# 14-Demethyllanosterol

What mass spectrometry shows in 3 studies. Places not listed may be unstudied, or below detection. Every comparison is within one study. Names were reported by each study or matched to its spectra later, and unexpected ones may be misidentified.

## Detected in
- liver (Homo sapiens)  1 study
- blood plasma (Homo sapiens)  1 study
- cerebral cortex (Mus musculus)  1 study
- feces (Mus musculus)  1 study